## Danio rerio NADH dehydrogenase [ubiquinone] 1 alpha subcomplex subunit 8 (ndufa8) [Q6PC22]

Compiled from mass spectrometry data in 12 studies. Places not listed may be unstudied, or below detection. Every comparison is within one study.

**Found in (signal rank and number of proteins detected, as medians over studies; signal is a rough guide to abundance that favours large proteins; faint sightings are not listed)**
PAC2 cells  #140 of 6400 (1 study)
ventricle  #180 of 5000 (1 study)
atrium  #220 of 5300 (1 study)
gastrointestinal tract  #190 of 1700 (1 study)
heart atrium  #140 of 830 (1 study)
larval trunk  #580 of 5700 (1 study)
liver  #830 of 5200 (1 study)
endothelial cells  #530 of 2000 (1 study)
eye  #650 of 2700 (1 study)
heart  #480 of 1200 (1 study)
embryo  #1400 of 3800 (1 study)
sperm  #1600 of 4700 (1 study)
larva  #870 of 1300 (1 study)

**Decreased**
whole eyes of adult zebrafish; bbs1 knockout vs wild type: 4.1-fold (n=4)